Adra1b – Alpha-1B adrenergic receptor in Rattus norvegicus

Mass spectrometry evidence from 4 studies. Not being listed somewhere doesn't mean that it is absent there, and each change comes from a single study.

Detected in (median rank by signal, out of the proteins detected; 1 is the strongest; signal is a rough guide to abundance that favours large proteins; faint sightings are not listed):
- liver  rank 3800 of 5900 (2 studies, 3000 to 4600)
- heart  rank 4600 of 6700 (1 study)

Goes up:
- liver microsomal fraction of adult male Wistar rats; amphetamine (4 mg/kg daily, 10 days) vs saline control: 2.5x (n=3)